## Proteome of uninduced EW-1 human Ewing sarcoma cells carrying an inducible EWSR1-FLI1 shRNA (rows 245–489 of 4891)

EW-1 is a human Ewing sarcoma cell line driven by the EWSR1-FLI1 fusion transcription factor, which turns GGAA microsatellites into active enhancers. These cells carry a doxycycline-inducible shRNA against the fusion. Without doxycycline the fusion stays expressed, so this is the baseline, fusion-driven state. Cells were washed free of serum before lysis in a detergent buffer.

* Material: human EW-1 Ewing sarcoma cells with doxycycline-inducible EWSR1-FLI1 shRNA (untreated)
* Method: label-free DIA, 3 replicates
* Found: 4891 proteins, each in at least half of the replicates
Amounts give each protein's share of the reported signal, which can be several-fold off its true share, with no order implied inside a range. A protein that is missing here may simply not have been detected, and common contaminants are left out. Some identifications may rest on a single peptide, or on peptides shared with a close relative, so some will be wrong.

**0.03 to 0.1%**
ABCE1; ACADVL; ACO2; ACTR3; AHSA1; ALDH18A1; ALYREF; ARHGDIA; ATP1A1; ATP2A2; BLTP3A; BTF3; CACYBP; CAND1; CAP1; CAPZA1; CAPZB.
CCAR2; CDC5L; CDK1; CHD4; CHRD; CKAP5; CKB; CLIC1; CLIP2; CLUH; COPA; COPB1; CRABP1; CSDE1; CTPS1; DARS1; DBN1.
DDB1; DDX1; DDX17; DDX39B; DDX46; DDX6; DNAJA1; EEF1B2; EEF1D; EFTUD2; EIF2A; EIF2S1; EIF2S2; EIF3D; EIF3E; EIF3G; EIF3I.
EIF3L; EIF4A3; EIF4G2; EIF4H; EIF5A; EIF6; ENO2; EPB41; ESD; ETF1; EZR; FAM91A1; FBL; FUBP1; FUS; FYN; G6PD.
GART; GCN1; GFM1; GSTO1; H3C1; HADHB; HCK; HDLBP; HMGB1; HMGB3; HNRNPA0; HNRNPA3; HNRNPDL; HNRNPF; HNRNPH1; HNRNPR; HNRNPUL1.
HNRNPUL2; HSP90AB2P; IDH1; IDH2; IGF2R; IMMT; IPO7; IQGAP1; KARS1; KHDRBS1; KIF5B; KPNA2; LMAN2; LMBRD1; LMNB2; LONP1; LRRC59.
MACROH2A1; MAGEE1; MCM2; MCM4; MCM5; MCM6; MCM7; NAA15; NAP1L1; NARS1; NAT10; NES; NOP2; NOP56; NRDC; NUDC; NUMA1.
NUP93; NXF1; OLA1; OTUD6B; PABPC1; PDCD11; PDCD6IP; PEBP1; PFAS; PFKP; PIK3CB; PLEC; PNP; PPHLN1; PPP2R1A; PRDX2; PREX1.
PRMT5; PRPF19; PSAT1; PSMA1; PSMA2; PSMA6; PSMC1; PSMC2; PSMC3; PSMC4; PSMC6; PSMD1; PSMD2; PSME1; PSME2; PTGES3; PTMA.
RANGAP1; RARS1; RCC1; RCC2; RNH1; RPA1; RPL10; RPL10A; RPL13A; RPL17; RPL18A; RPL19; RPL21; RPL24; RPL27A; RPL28; RPL31.
RPL32; RPL35A; RPL36; RPN1; RPN2; RPS10; RPS11; RPS16; RPS20; RPS25; RSL1D1; RTCB; RTN4; RUVBL1; RUVBL2; SAC3D1; SCCPDH.
SCYL2; SDHA; SEPTIN2; SEPTIN7; SEPTIN9; SERPINH1; SET; SF3A1; SF3B2; SGF29; SLC12A2; SLC25A3; SLC25A4; SLC3A2; SMC4; SNRPA; SNRPD2.
SNRPD3; SORD; SPTAN1; SSRP1; STOML2; SYNE1; TALDO1; TFG; TFRC; THRAP3; TNPO1; TOP1; TPR; TTN; TUBA1C; TUBB2A; TUBB3.
TUBB6; TUBB8; U2AF2; UAP1; UBA2; UBR4; UCHL1; UGGT1; URB1; USP14; USP5; UTP3; UTRN; VARS1; VDAC3; WARS1; WDR1.
XRN2; YARS1; YWHAB; YWHAG; YWHAH; YWHAQ; ZMYND8.